## Proteome of a control isoprenol-production strain of Pseudomonas putida KT2440 (1 to 484 of 1454)

Pseudomonas putida KT2440 is a soil bacterium widely engineered as a host for making chemicals. This strain served as the reference in a CRISPR interference campaign that aimed to raise production of isoprenol, a precursor to an aviation fuel blendstock. Whole-cell protein extracts were digested with trypsin and measured by label-free data-independent acquisition mass spectrometry.

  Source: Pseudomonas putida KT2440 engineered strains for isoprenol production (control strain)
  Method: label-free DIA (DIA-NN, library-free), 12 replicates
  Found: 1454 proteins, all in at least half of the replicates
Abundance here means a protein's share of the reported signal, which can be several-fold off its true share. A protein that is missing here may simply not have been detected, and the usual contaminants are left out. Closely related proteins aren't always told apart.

Gene name	Protein	Share (%)	Found in
tufB	Elongation factor Tu-B	4.4	12/12
groEL	Chaperonin GroEL	2.4	12/12
dnaK	Chaperone protein DnaK	1.8	12/12
fusA	Elongation factor G 1	1.5	12/12
rplL	Large ribosomal subunit protein bL12	1.1	12/12
oprI	Major outer membrane lipoprotein	1.1	12/12
sucC	Succinate--CoA ligase [ADP-forming] subunit beta	1.1	12/12
rpsA	30S ribosomal protein S1	1	12/12
rplA	Large ribosomal subunit protein uL1	0.98	12/12
rpoB	DNA-directed RNA polymerase subunit beta	0.97	12/12
pedE	Quinoprotein alcohol dehydrogenase PedE	0.89	12/12
aldB-II	Aldehyde dehydrogenase	0.89	12/12
rpoC	DNA-directed RNA polymerase subunit beta'	0.89	12/12
tsf	Elongation factor Ts	0.88	12/12
rplE	Large ribosomal subunit protein uL5	0.88	12/12
rpsG	Small ribosomal subunit protein uS7	0.86	12/12
atpA	ATP synthase subunit alpha	0.84	12/12
aceE	Pyruvate dehydrogenase E1 component	0.83	12/12
acnB	Aconitate hydratase B	0.82	12/12
oprF	Outer membrane porin F	0.82	12/12
rplC	Large ribosomal subunit protein uL3	0.75	12/12
rpsD	Small ribosomal subunit protein uS4	0.74	12/12
atpD	ATP synthase subunit beta	0.73	12/12
rplP	Large ribosomal subunit protein uL16	0.67	12/12
eda	2-dehydro-3-deoxy-phosphogluconate aldolase	0.63	12/12
rplJ	Large ribosomal subunit protein uL10	0.62	12/12
aceA	Isocitrate lyase	0.6	12/12
yeaG	Protein kinase	0.6	12/12
htpG	Chaperone protein HtpG	0.58	12/12
sucA	oxoglutarate dehydrogenase (succinyl-transferring)	0.55	12/12
sucD	Succinate--CoA ligase	0.55	12/12
rplB	Large ribosomal subunit protein uL2	0.54	12/12
oprD	Basic-amino-acid specific porin OprD	0.53	12/12
rpsJ	Small ribosomal subunit protein uS10	0.52	12/12
rplD	Large ribosomal subunit protein uL4	0.51	12/12
hupB	DNA binding regulator, beta subunit B	0.49	12/12
rplF	Large ribosomal subunit protein uL6	0.49	12/12
clpB	Chaperone protein ClpB	0.49	12/12
rpoA	DNA-directed RNA polymerase subunit alpha	0.49	12/12
fliC	Flagellin	0.48	12/12
rpsB	Small ribosomal subunit protein uS2	0.48	12/12
rplO	Large ribosomal subunit protein uL15	0.48	12/12
pnp	Polyribonucleotide nucleotidyltransferase	0.47	12/12
maeB	Malic enzyme B	0.46	12/12
glnA	Glutamine synthetase	0.46	12/12
ilvC	Ketol-acid reductoisomerase (NADP(+))	0.45	12/12
lpdG	Dihydrolipoyl dehydrogenase	0.43	12/12
rplS	Large ribosomal subunit protein bL19	0.43	12/12
PP_3443	Glyceraldehyde-3-phosphate dehydrogenase	0.42	12/12
PP_1366	Transcriptional regulator MvaT, P16 subunit	0.41	12/12
rplI	Large ribosomal subunit protein bL9	0.4	12/12
rplU	Large ribosomal subunit protein bL21	0.4	12/12
rpsI	Small ribosomal subunit protein uS9	0.39	12/12
acsA1	Acetyl-coenzyme A synthetase 1	0.39	12/12
tig	Trigger factor	0.39	12/12
aceF	Acetyltransferase component of pyruvate dehydrogenase complex	0.38	12/12
rpsQ	Small ribosomal subunit protein uS17	0.38	12/12
rne	Ribonuclease E	0.38	12/12
tsaA	Alkyl hydroperoxide reductase C	0.37	12/12
gltB	L-glutamate synthase(NADPH) alpha subunit	0.37	12/12
purL	Phosphoribosylformylglycinamidine synthase	0.36	12/12
carB	Carbamoyl phosphate synthase large chain	0.36	12/12
sucB	Dihydrolipoyllysine-residue succinyltransferase component of 2-oxoglutarate dehydrogenase complex	0.36	12/12
oprB-I	Carbohydrate-selective porin	0.35	12/12
idh	Isocitrate dehydrogenase	0.35	12/12
groES	Co-chaperonin GroES	0.35	12/12
rplV	Large ribosomal subunit protein uL22	0.34	12/12
rplK	Large ribosomal subunit protein uL11	0.34	12/12
efp	Elongation factor P	0.33	12/12
rplN	Large ribosomal subunit protein uL14	0.33	12/12
purA	Adenylosuccinate synthetase	0.33	12/12
rplM	Large ribosomal subunit protein uL13	0.33	12/12
infB	Translation initiation factor IF-2	0.32	12/12
argG	Argininosuccinate synthase	0.31	12/12
gtsA	Mannose/glucose ABC transporter, glucose-binding periplasmic protein	0.31	12/12
ppsA	Phosphoenolpyruvate synthase	0.3	12/12
rpsF	Small ribosomal subunit protein bS6	0.29	12/12
hslU	ATP-dependent protease ATPase subunit HslU	0.29	12/12
gapB	Glyceraldehyde-3-phosphate dehydrogenase	0.29	12/12
cysI	Sulphite reductase hemoprotein, beta subunit	0.29	12/12
pal	Peptidoglycan-associated lipoprotein	0.29	12/12
rplT	Large ribosomal subunit protein bL20	0.29	12/12
rpsM	Small ribosomal subunit protein uS13	0.28	12/12
oprH	Outer membrane protein H1	0.28	12/12
acpP	Acyl carrier protein	0.28	12/12
edd	Phosphogluconate dehydratase	0.27	12/12
ndk	Nucleoside diphosphate kinase	0.27	12/12
rpsP	Small ribosomal subunit protein bS16	0.27	12/12
rplY	Large ribosomal subunit protein bL25	0.27	12/12
nusA	Transcription termination/antitermination protein NusA	0.27	12/12
zwfA	Glucose-6-phosphate 1-dehydrogenase	0.27	12/12
leuA	2-isopropylmalate synthase	0.27	12/12
glnK	Activator of NRII(GlnL/NtrB) phosphatase	0.26	12/12
typA	Large ribosomal subunit assembly factor BipA	0.26	12/12
aspS	Aspartate--tRNA(Asp/Asn) ligase	0.26	12/12
rpsH	Small ribosomal subunit protein uS8	0.25	12/12
deaD	ATP-dependent RNA helicase DeaD	0.25	12/12
rpsL	Small ribosomal subunit protein uS12	0.25	12/12
atpF	ATP synthase subunit b	0.24	12/12
lysS	Lysine--tRNA ligase	0.24	12/12
rpsN	Small ribosomal subunit protein uS14	0.24	12/12
rpsE	Small ribosomal subunit protein uS5	0.24	12/12
yhdW	Amino-acid ABC transporter-binding protein YhdW	0.24	12/12
mmsA-II	methylmalonate-semialdehyde dehydrogenase (CoA acylating)	0.24	12/12
cysNC	Sulfate adenylyltransferase subunit 1	0.24	12/12
rplX	Large ribosomal subunit protein uL24	0.24	12/12
alaS	Alanine--tRNA ligase	0.23	12/12
secA	Protein translocase subunit SecA	0.23	12/12
rplR	Large ribosomal subunit protein uL18	0.22	12/12
pycA	Pyruvate carboxylase subunit A	0.22	12/12
pgl	6-phosphogluconolactonase	0.22	12/12
rpsK	Small ribosomal subunit protein uS11	0.22	12/12
sdhB	Succinate dehydrogenase iron-sulfur subunit	0.22	12/12
rpsC	Small ribosomal subunit protein uS3	0.21	12/12
sdhA	Succinate dehydrogenase flavoprotein subunit	0.21	12/12
ileS	Isoleucine--tRNA ligase	0.21	12/12
leuS	Leucine--tRNA ligase	0.21	12/12
pykA	Pyruvate kinase	0.21	12/12
rplQ	Large ribosomal subunit protein bL17	0.21	12/12
pepA	Probable cytosol aminopeptidase	0.2	12/12
ppa	Inorganic pyrophosphatase	0.2	12/12
ptxD	Phosphonate dehydrogenase	0.2	12/12
gltA	Citrate synthase	0.2	12/12
rpsR	Small ribosomal subunit protein bS18	0.2	12/12
eno	Enolase	0.19	12/12
tktA	Transketolase	0.19	12/12
glyS	Glycine--tRNA ligase beta subunit	0.19	12/12
cspA-II	Nucleic acid cold-shock chaperone	0.19	12/12
pycB	Pyruvate carboxylase subunit B	0.19	12/12
rho	Transcription termination factor Rho	0.19	12/12
rpmC	Large ribosomal subunit protein uL29	0.19	12/12
PP_0897	Fumarate hydratase class I	0.19	12/12
clpX	ATP-dependent Clp protease ATP-binding subunit ClpX	0.19	12/12
nuoG	NADH-quinone oxidoreductase subunit G	0.19	12/12
rpsT	Small ribosomal subunit protein bS20	0.18	12/12
valS	Valine--tRNA ligase	0.18	12/12
glyA2	Serine hydroxymethyltransferase 2	0.18	12/12
fba	Fructose-1,6-bisphosphate aldolase	0.18	12/12
fabG	3-oxoacyl-[acyl-carrier-protein] reductase	0.18	12/12
gapA	Glyceraldehyde-3-phosphate dehydrogenase	0.18	12/12
rplW	Large ribosomal subunit protein uL23	0.18	12/12
ibpA	Small heat shock protein IbpA	0.17	12/12
gtsD	Mannose/glucose ABC transporter-ATP binding subunit	0.17	12/12
PP_4473	Aspartate kinase	0.17	12/12
sodB	Superoxide dismutase [Fe]	0.17	12/12
ilvD	Dihydroxy-acid dehydratase	0.17	12/12
bfr-II	Bacterioferritin	0.17	12/12
rpsU	Small ribosomal subunit protein bS21	0.17	12/12
prlC	oligopeptidase A	0.16	12/12
leuB	3-isopropylmalate dehydrogenase	0.16	12/12
pheT	Phenylalanine--tRNA ligase beta subunit	0.16	12/12
tyrB	Aminotransferase	0.16	12/12
arcA	Arginine deiminase	0.15	12/12
etfB	Electron transfer flavoprotein subunit beta	0.15	12/12
gdhB	NAD-specific glutamate dehydrogenase	0.15	12/12
oprQ	Outer-membrane porin D	0.15	12/12
mreB	Cell shape-determining protein MreB	0.15	12/12
prs	Ribose-phosphate pyrophosphokinase	0.15	12/12
trpB	Tryptophan synthase beta chain	0.15	12/12
capB	Cold shock protein CapB	0.14	12/12
rpmB	Large ribosomal subunit protein bL28	0.14	12/12
glgP	Alpha-1,4 glucan phosphorylase	0.14	12/12
pqqC	Pyrroloquinoline-quinone synthase	0.14	12/12
argS	Arginine--tRNA ligase	0.14	12/12
lon-II	Lon protease	0.14	12/12
ettA	Energy-dependent translational throttle protein EttA	0.14	12/12
PP_2928	Saccharopine dehydrogenase	0.14	12/12
ttgB	Probable efflux pump membrane transporter TtgB	0.14	12/12
fabV	Enoyl-[acyl-carrier-protein] reductase [NADH]	0.14	12/12
nuoC	NADH-quinone oxidoreductase subunit C/D	0.14	12/12
grpE	Protein GrpE	0.13	12/12
serA	D-3-phosphoglycerate dehydrogenase	0.13	12/12
pgk	Phosphoglycerate kinase	0.13	12/12
thrS	Threonine--tRNA ligase	0.13	12/12
hisS	Histidine--tRNA ligase	0.13	12/12
purB	Adenylosuccinate lyase	0.13	12/12
ilvI	Acetolactate synthase	0.13	12/12
argT	Lysine / arginine / ornithine ABC transporter-periplasmic binding protein	0.13	12/12
lon-I	Lon protease	0.13	12/12
guaB	Inosine-5'-monophosphate dehydrogenase	0.13	12/12
pyrG	CTP synthase	0.13	12/12
rpsO	Small ribosomal subunit protein uS15	0.12	12/12
prc	Tail-specific protease prc	0.12	12/12
leuC	3-isopropylmalate dehydratase large subunit	0.12	12/12
ilvE	Branched-chain-amino-acid aminotransferase	0.12	12/12
adk	Adenylate kinase	0.12	12/12
proS	Proline--tRNA ligase	0.12	12/12
gmd	GDP-mannose 4,6-dehydratase	0.12	12/12
argH	Argininosuccinate lyase	0.12	12/12
spuD	Spermidine/putrescine ABC transporter-periplasmic subunit	0.12	12/12
gltI	Glutamate / aspartate ABC transporter-periplasmic binding protein	0.12	12/12
rnr	Ribonuclease R	0.11	12/12
infC	Translation initiation factor IF-3	0.11	12/12
tufA	Elongation factor Tu-A	0.11	12/12
spoT	guanosine-3',5'-bis(diphosphate) 3'-diphosphatase	0.11	12/12
atpG	ATP synthase gamma chain	0.11	12/12
murA	UDP-N-acetylglucosamine 1-carboxyvinyltransferase	0.11	12/12
kguE	Epimerase	0.11	12/12
tolB	Tol-Pal system protein TolB	0.11	12/12
hupN	DNA-binding protein HU, form N	0.11	12/12
davD	Glutarate-semialdehyde dehydrogenase	0.1	12/12
cynT	Carbonic anhydrase	0.1	12/12
ahcY	Adenosylhomocysteinase	0.1	12/12
ppiB	Peptidyl-prolyl cis-trans isomerase	0.1	12/12
nrdA	Ribonucleoside-diphosphate reductase	0.1	12/12
secD	Protein translocase subunit SecD	0.1	12/12
PP_3089	Type VI secretion system effector, Hcp1 family	0.1	12/12
accC	Biotin carboxylase	0.1	12/12
nadE	NH(3)-dependent NAD(+) synthetase	0.1	12/12
glnG	DNA-binding transcriptional regulator NtrC	0.099	12/12
rpoD	RNA polymerase sigma factor RpoD	0.098	12/12
bamB	Outer membrane protein assembly factor BamB	0.098	12/12
mmsB	3-hydroxyisobutyrate dehydrogenase	0.097	12/12
dapB	4-hydroxy-tetrahydrodipicolinate reductase	0.097	12/12
PP_2304	Periplasmic chaperone PpiD	0.097	12/12
oprE	Outer-membrane porin E	0.096	12/12
recA	Protein RecA	0.096	12/12
guaA	GMP synthase [glutamine-hydrolyzing]	0.095	12/12
frr	Ribosome-recycling factor	0.095	12/12
thrC	Threonine synthase	0.095	12/12
kguK	2-ketogluconokinase	0.094	12/12
serS	Serine--tRNA ligase	0.094	12/12
metG	Methionine--tRNA ligase	0.094	12/12
davT	5-aminovalerate aminotransferase DavT	0.093	12/12
clpA	ATP-dependent serine protease	0.093	12/12
PP_4867	Branched-chain amino acid ABC transporter, periplasmic amino acid-binding protein (BraC-like)	0.093	12/12
PP_0680	endopeptidase La	0.091	12/12
phoP	Two component system DNA-binding transcriptional dual regulator	0.09	12/12
trpE	Anthranilate synthase component 1	0.09	12/12
etfA	Electron transfer flavoprotein subunit alpha	0.09	12/12
PP_1157	Acetolactate synthase	0.089	12/12
ribH	6,7-dimethyl-8-ribityllumazine synthase	0.089	12/12
purH	Bifunctional purine biosynthesis protein PurH	0.088	12/12
hflC	Protein HflC	0.088	12/12
PP_1430	Probable periplasmic serine endoprotease DegP-like	0.087	12/12
PP_1786	Glycosyl transferase	0.086	12/12
PP_1600	Skp-like protein	0.086	12/12
secB	Protein-export protein SecB	0.086	12/12
arcB	Ornithine carbamoyltransferase, catabolic	0.085	12/12
grxD	Glutaredoxin	0.085	12/12
lptE	LPS-assembly lipoprotein LptE	0.085	12/12
srmB	ATP-dependent DEAD-box RNA helicase require for 50S ribosomal subunit biogenesis	0.085	12/12
prfC	Peptide chain release factor 3	0.084	10/12
rfbD	dTDP-4-dehydrorhamnose reductase	0.084	12/12
hisG	ATP phosphoribosyltransferase	0.083	12/12
PP_2662	Porin domain-containing protein	0.083	12/12
hisD	Histidinol dehydrogenase	0.082	12/12
hisZ	ATP phosphoribosyltransferase regulatory subunit	0.082	12/12
gyrA	DNA gyrase subunit A	0.081	12/12
metK	S-adenosylmethionine synthase	0.081	12/12
argD	Acetylornithine aminotransferase	0.081	12/12
nusG	Transcription termination/antitermination protein NusG	0.081	12/12
relA	GTP pyrophosphokinase	0.081	12/12
ptsP	phosphoenolpyruvate--protein phosphotransferase	0.08	12/12
sthA	Soluble pyridine nucleotide transhydrogenase	0.08	12/12
dacA	serine-type D-Ala-D-Ala carboxypeptidase	0.08	12/12
dnaJ	Chaperone protein DnaJ	0.079	12/12
yhgF	Transcriptional accessory protein	0.079	12/12
lptD	LPS-assembly protein LptD	0.079	12/12
PP_2688	Circularly permuted ATP-grasp type 2 domain-containing protein	0.079	12/12
PP_1325	Lipoprotein	0.078	12/12
PP_4203	Electron transfer flavoprotein-ubiquinone oxidoreductase	0.078	12/12
purC	Phosphoribosylaminoimidazole-succinocarboxamide synthase	0.078	12/12
suhB	Inositol-1-monophosphatase	0.077	12/12
rpsS	Small ribosomal subunit protein uS19	0.077	12/12
gltX	Glutamate--tRNA ligase	0.077	12/12
surA	Chaperone SurA	0.076	12/12
trpA	Tryptophan synthase alpha chain	0.076	12/12
PP_4684	Aminoglycoside phosphotransferase domain-containing protein	0.075	12/12
carA	Carbamoyl phosphate synthase small chain	0.074	12/12
fadB	Fatty acid oxidation complex subunit alpha	0.074	12/12
ridA	Aminoacrylate/iminopropionate hydrolase/deaminase	0.074	12/12
rhlE	ATP-dependent RNA helicase RhlE	0.074	12/12
glnS	Glutamine--tRNA ligase	0.072	12/12
PP_0763	Medium-chain-fatty-acid CoA ligase	0.072	12/12
atpC	ATP synthase epsilon chain	0.072	12/12
accB	Biotin carboxyl carrier protein of acetyl-CoA carboxylase	0.072	12/12
PP_2947	Transcriptional regulator MvaT, P16 subunit	0.071	12/12
leuD	3-isopropylmalate dehydratase small subunit	0.071	12/12
sseA	3-mercaptopyruvate sulfurtransferase	0.07	12/12
rapA	RNA polymerase-associated protein RapA	0.07	12/12
mqo1	Probable malate:quinone oxidoreductase 1	0.07	12/12
trpS	Tryptophan--tRNA ligase	0.07	12/12
ilvH	Acetolactate synthase small subunit	0.069	12/12
mcpS	Methyl-accepting chemotaxis protein McpS	0.069	12/12
PP_1478	Xenobiotic reductase	0.069	12/12
asd	Aspartate-semialdehyde dehydrogenase	0.069	12/12
livK	Branched-chain amino acids ABC transporter-periplasmic leucine binding subunit	0.069	12/12
dapD	2,3,4,5-tetrahydropyridine-2,6-dicarboxylate N-succinyltransferase	0.069	12/12
PP_1635	DNA-binding response regulator	0.068	12/12
ftsA	Cell division protein FtsA	0.068	12/12
purF	Amidophosphoribosyltransferase	0.067	12/12
gpmI	2,3-bisphosphoglycerate-independent phosphoglycerate mutase	0.067	12/12
prpC	Citrate synthase	0.067	12/12
PP_0541	Acetyltransferase, GNAT family	0.067	12/12
aroA	3-phosphoshikimate 1-carboxyvinyltransferase	0.066	12/12
iscS	Cysteine desulfurase IscS	0.065	12/12
tyrS	Tyrosine--tRNA ligase	0.065	12/12
nuoF	NADH-quinone oxidoreductase subunit F	0.065	12/12
pmbA	Regulatory protease	0.065	12/12
accA	Acetyl-coenzyme A carboxylase carboxyl transferase subunit alpha	0.064	12/12
accD	Acetyl-coenzyme A carboxylase carboxyl transferase subunit beta	0.064	12/12
fabB	3-oxoacyl-[acyl-carrier-protein] synthase 1	0.064	12/12
pyrD	Dihydroorotate dehydrogenase (quinone)	0.064	12/12
pepN	Aminopeptidase N	0.064	12/12
der	GTPase Der	0.063	12/12
serC	Phosphoserine aminotransferase	0.063	12/12
hflK	Protein HflK	0.062	12/12
thiC	Phosphomethylpyrimidine synthase	0.062	12/12
lpxC	UDP-3-O-acyl-N-acetylglucosamine deacetylase	0.062	12/12
pgm	Phosphoglucomutase	0.062	12/12
spuB	Glutamylpolyamine synthetase	0.062	12/12
PP_1238	Lipoprotein	0.061	12/12
hfq	RNA-binding protein Hfq	0.06	12/12
amaC	Aminotransferase	0.06	12/12
PP_1780	Mannosyltransferase	0.06	12/12
ftsZ	Cell division protein FtsZ	0.059	12/12
ttgC	Probable efflux pump outer membrane protein TtgC	0.059	12/12
rpmG	Large ribosomal subunit protein bL33	0.059	12/12
purM	Phosphoribosylformylglycinamidine cyclo-ligase	0.058	12/12
ppiC-II	Peptidyl-prolyl cis-trans isomerase C (Rotamase C)	0.058	12/12
ycfJ	Regulator of flagellation	0.058	12/12
dps	DNA-binding stress protein	0.058	12/12
PP_0753	Lipoprotein	0.057	12/12
hisA	1-(5-phosphoribosyl)-5-[(5-phosphoribosylamino)methylideneamino] imidazole-4-carboxamide isomerase	0.057	12/12
PP_0189	Heme biosynthesis protein	0.057	12/12
PP_1399	Heme utilization protein	0.057	10/12
pgi2	Glucose-6-phosphate isomerase 2	0.057	12/12
PP_4798	Membrane-bound lytic murein transglycosylase	0.056	12/12
trxA	Thioredoxin	0.056	12/12
dapC	N-succinyl-L,L-diaminopimelate aminotransferase alternative	0.056	12/12
fpr-I	ferredoxin--NADP(+) reductase	0.056	12/12
PP_4545	Beta-ketodecanoyl-(Acyl-carrier-protein) synthase	0.056	12/12
PP_1776	mannose-1-phosphate guanylyltransferase	0.056	12/12
ygaU	Regulator of murein cross-linking	0.056	12/12
ttg2D	Toluene tolerance protein	0.055	12/12
purD	Phosphoribosylamine--glycine ligase	0.055	12/12
atpE	ATP synthase subunit c	0.055	12/12
PP_0368	Acyl-CoA dehydrogenase	0.055	12/12
trpC	Indole-3-glycerol phosphate synthase	0.055	12/12
tpx	Thiol peroxidase	0.055	12/12
bamA	Outer membrane protein assembly factor BamA	0.055	12/12
acnA-II	aconitate hydratase	0.054	12/12
hpf	Ribosome hibernation promoting factor	0.054	12/12
metH	Methionine synthase	0.054	12/12
fabA	3-hydroxydecanoyl-[acyl-carrier-protein] dehydratase	0.054	12/12
fur	Ferric uptake regulation protein	0.054	12/12
gyrB	DNA gyrase subunit B	0.053	12/12
dapA	4-hydroxy-tetrahydrodipicolinate synthase	0.053	12/12
cysK	Cysteine synthase	0.053	12/12
obg	GTPase Obg	0.053	12/12
minD	Septum site-determining protein MinD	0.053	12/12
tolC	Agglutination protein	0.052	12/12
argC1	N-acetyl-gamma-glutamyl-phosphate reductase 1	0.052	12/12
PP_3765	H-NS family protein MvaT	0.051	12/12
alaC	Aminotransferase	0.051	12/12
rffG	dTDP-glucose 4,6-dehydratase	0.05	12/12
rpmI	Large ribosomal subunit protein bL35	0.049	12/12
fklB-I	Peptidyl-prolyl cis-trans isomerase	0.049	12/12
cyoA	Ubiquinol oxidase subunit 2	0.049	12/12
lolA	Outer-membrane lipoprotein carrier protein	0.049	12/12
aroC	Chorismate synthase	0.049	12/12
ohr	Organic hydroperoxide resistance protein	0.049	12/12
PP_4332	Chemotaxis protein CheW	0.049	12/12
cysB	Transcriptional dual regulator / CysB-O-acetyl-L-serine	0.048	12/12
ahpC	Alkyl hydroperoxide reductase C	0.048	12/12
dnaN	Beta sliding clamp	0.048	12/12
hscA	Chaperone protein HscA homolog	0.048	12/12
hpd	4-hydroxyphenylpyruvate dioxygenase	0.048	12/12
PP_1502	OmpA family protein	0.048	12/12
gntT	D-gluconate transporter	0.048	12/12
gnuK	Gluconokinase	0.048	12/12
katG	Catalase-peroxidase	0.047	12/12
rdgC	Recombination-associated protein RdgC	0.047	12/12
PP_1787	Tetratricopeptide repeat protein	0.047	12/12
PP_3693	Transcriptional regulator MvaT, P16 subunit	0.047	12/12
ftsY	Signal recognition particle receptor FtsY	0.047	12/12
PP_0913	Imelysin-like domain-containing protein	0.047	12/12
cysS	Cysteine--tRNA ligase	0.047	12/12
ycgR	Flagellar brake protein YcgR	0.046	12/12
ispG	4-hydroxy-3-methylbut-2-en-1-yl diphosphate synthase (flavodoxin)	0.046	12/12
yidC	Membrane protein insertase YidC	0.046	12/12
hom	Homoserine dehydrogenase	0.046	12/12
PP_2094	Nitrate-binding protein NasS	0.045	12/12
hisC	Histidinol-phosphate aminotransferase	0.045	12/12
ubiE	Ubiquinone/menaquinone biosynthesis C-methyltransferase UbiE	0.045	12/12
lepA	Elongation factor 4	0.045	12/12
slyB	Outer membrane lipoprotein	0.045	12/12
clpP	ATP-dependent Clp protease proteolytic subunit	0.044	12/12
purT	Formate-dependent phosphoribosylglycinamide formyltransferase	0.044	12/12
ctpA	Carboxy-terminal-processing protease	0.044	12/12
adhP	alcohol dehydrogenase	0.044	12/12
dksA	RNA polymerase-binding transcription factor DksA	0.044	12/12
pheS	Phenylalanine--tRNA ligase alpha subunit	0.044	12/12
bfr-I	Bacterioferritin	0.044	12/12
truB	tRNA pseudouridine synthase B	0.044	10/12
pyrC	Dihydroorotase	0.043	12/12
glmM	Phosphoglucosamine mutase	0.043	12/12
pyrC'	Dihydroorotase-like protein	0.043	12/12
urtA	Urea ABC transporter, periplasmic protein	0.043	12/12
sbp-I	Sulfate ABC transporter	0.043	12/12
coaD	Phosphopantetheine adenylyltransferase	0.043	12/12
speC	ornithine decarboxylase	0.043	12/12
yiaD	OmpA/MotB domain-containing protein	0.043	12/12
cmk	Cytidylate kinase	0.043	12/12
pqqB	Coenzyme PQQ synthesis protein B	0.042	12/12
gltD	Glutamate synthase (NADPH) beta subunit	0.042	12/12
rsfS	Ribosomal silencing factor RsfS	0.042	12/12
glyQ	Glycine--tRNA ligase alpha subunit	0.042	12/12
PP_2084	Putative 4-hydroxy-4-methyl-2-oxoglutarate aldolase	0.042	12/12
PP_0396	UPF0229 protein PP_0396	0.042	12/12
atpH	ATP synthase subunit delta	0.041	12/12
gatA	Glutamyl-tRNA(Gln) amidotransferase subunit A	0.041	12/12
rpmA	Large ribosomal subunit protein bL27	0.041	12/12
ompR	DNA-binding dual transcriptional regulator OmpR	0.041	12/12
PP_5007	Polyhydroxyalkanoate granule-associated protein GA2	0.041	12/12
hslO	33 kDa chaperonin	0.04	12/12
PP_0188	Uroporphyrin-III C-methyltransferase	0.04	12/12
proA	Gamma-glutamyl phosphate reductase	0.04	12/12
fruB	phosphoenolpyruvate--protein phosphotransferase	0.04	12/12
artJ	L-arginine ABC transporter-periplasmic binding subunit	0.04	12/12
ppk	Polyphosphate kinase	0.04	12/12
pyrE	Orotate phosphoribosyltransferase	0.04	12/12
yajC	Sec translocon accessory complex subunit YajC	0.04	12/12
nusB	Transcription antitermination protein NusB	0.039	12/12
zipA	Cell division protein ZipA	0.039	12/12
aroB	3-dehydroquinate synthase	0.039	12/12
cra	Catabolite repressor-activator, DNA-binding transcriptional dual regulator	0.039	12/12
infA	Translation initiation factor IF-1	0.039	12/12
gcvH2	Glycine cleavage system H protein 2	0.039	12/12
PP_1291	PhoH family protein	0.039	12/12
PP_3904	Transcriptional regulator	0.039	12/12
rpmD	Large ribosomal subunit protein uL30	0.039	12/12
ycgB	Type IV piliation protein	0.039	12/12
fliD	Flagellar hook-associated protein 2	0.039	12/12
mutS	DNA mismatch repair protein MutS	0.038	12/12
pyrB	Aspartate carbamoyltransferase catalytic subunit	0.038	12/12
PP_0564	DUF2333 family protein	0.038	12/12
fdoG	Formate dehydrogenase-O major subunit	0.038	12/12
proI	Pyrroline-5-carboxylate reductase	0.038	12/12
polA	DNA polymerase I	0.038	12/12
PP_4178	Dienelactone hydrolase family protein	0.038	12/12
kdsD	Arabinose 5-phosphate isomerase	0.038	12/12
gatB	Aspartyl/glutamyl-tRNA(Asn/Gln) amidotransferase subunit B	0.038	12/12
uup	ATP-binding protein Uup	0.038	12/12
mqo2	Probable malate:quinone oxidoreductase 2	0.038	12/12
ansB	Glutaminase-asparaginase	0.037	12/12
fadE	Acyl-coenzyme A dehydrogenase	0.037	12/12
kdsC	3-deoxy-D-manno-octulosonate 8-phosphate phosphatase KdsC	0.037	12/12
slyD	Peptidyl-prolyl cis-trans isomerase	0.037	12/12
fimV	Motility protein fimV	0.037	12/12
PP_5426	Uncharacterized protein	0.037	12/12
rpmF	Large ribosomal subunit protein bL32	0.037	12/12
hslV	ATP-dependent protease subunit HslV	0.036	12/12
qor-I	Quinone oxidoreductase	0.036	12/12
gtsB	Mannose/glucose ABC transporter, permease protein	0.036	12/12
PP_0017	Transcriptional regulator	0.036	12/12
acnA-I	Aconitate hydratase	0.036	12/12
greA	Transcription elongation factor GreA	0.036	12/12
hmgB	fumarylacetoacetase	0.036	12/12
glcB	Malate synthase G	0.036	12/12
rlmI	Ribosomal RNA large subunit methyltransferase I	0.036	12/12
icd	Isocitrate dehydrogenase	0.035	12/12
spuE	Spermidine/putrescine ABC transporter-periplasmic subunit	0.035	12/12
algP	Transcriptional regulatory protein AlgP	0.035	12/12
hrpA	ATP-dependent helicase HrpA	0.035	12/12
pyrR	Pyrimidine operon regulatory protein/uracil phosphoribosyltransferase	0.035	12/12
cyoB	Cytochrome bo(3) ubiquinol oxidase subunit 1	0.035	12/12
metZ	O-succinylhomoserine sulfhydrylase	0.035	12/12
serB	Phosphoserine phosphatase	0.035	12/12
rfbA	Glucose-1-phosphate thymidylyltransferase	0.035	12/12
cheB1	Protein-glutamate methylesterase/protein-glutamine glutaminase of group 1 operon	0.034	12/12
prpB	2-methylisocitrate lyase	0.034	12/12
PP_1876	ATP/GTP-binding protein of the AAA+ family	0.034	12/12
pheA	Bifunctional chorismate mutase/prephenate dehydratase	0.034	12/12
arcC	Carbamate kinase	0.034	12/12
PP_2666	Rhodanese domain-containing protein	0.034	12/12
gdhA	Glutamate dehydrogenase	0.033	12/12
putA	Bifunctional protein PutA	0.033	12/12
secY	Protein translocase subunit SecY	0.033	12/12
sdhD	Succinate dehydrogenase hydrophobic membrane anchor subunit	0.033	12/12
aldB-I	Aldehyde dehydrogenase	0.033	12/12
PP_1121	OmpA family protein	0.033	12/12
PP_3662	AMP nucleosidase	0.033	12/12

Elongation factors Tu and G, the chaperones GroEL and DnaK, RNA polymerase and many ribosomal proteins lead the list, as expected for growing bacterial cells. The quinoprotein alcohol dehydrogenase PedE and the aldehyde dehydrogenase AldB-II also rank high. These enzymes oxidize alcohols and aldehydes in P. putida, so they are relevant to an alcohol-producing strain. Isocitrate lyase (AceA) of the glyoxylate shunt is abundant too.